== gmfb (Glia maturation factor) in Xenopus tropicalis ==

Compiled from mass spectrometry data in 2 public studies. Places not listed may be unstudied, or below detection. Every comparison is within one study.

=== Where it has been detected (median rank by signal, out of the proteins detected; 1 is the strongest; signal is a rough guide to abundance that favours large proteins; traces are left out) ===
- toe tip: rank 810 of 2300 (1 study)
- embryo: rank 750 of 1900 (1 study)
- back skin: rank 780 of 2100 (1 study)
- toe tip with claw: rank 1500 of 2100 (1 study)

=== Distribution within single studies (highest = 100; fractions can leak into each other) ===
- back skin 100, toe tip 85, toe tip with claw 21

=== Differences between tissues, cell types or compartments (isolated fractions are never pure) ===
- clawed inner toe tips vs back skin [Xenopus tropicalis]: 4.7x lower (n=3)